Streptomyces coelicolor SCO5152 Iron-sulfur cluster carrier protein

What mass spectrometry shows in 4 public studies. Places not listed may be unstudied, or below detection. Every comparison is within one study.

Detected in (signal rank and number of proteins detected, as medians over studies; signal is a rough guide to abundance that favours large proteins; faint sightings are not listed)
• cultured cells	#700 of 1900 (4 studies, 530 to 1100)

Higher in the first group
• strain 2H1I vs wild type, in Streptomyces coelicolor colonies grown on SFM agar: 1.6-fold (n=3)
• strain 9H1A vs wild type, in Streptomyces coelicolor colonies grown on SFM agar: 1.8-fold (n=3)